Candida albicans RAD23 (UV excision repair protein RAD23)

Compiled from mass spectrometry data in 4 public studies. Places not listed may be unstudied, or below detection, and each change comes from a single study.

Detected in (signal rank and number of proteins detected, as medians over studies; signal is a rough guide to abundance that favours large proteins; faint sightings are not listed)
cultured cells	no. 690 of 3600 (3 studies, 560 to 1200)
bone marrow-derived macrophages (Mus musculus with Candida albicans)	no. 3600 of 9300 (1 study)

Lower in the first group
Spider medium vs YNB minimal medium, in Candida albicans SC5314 cells: 1.9x (n=4)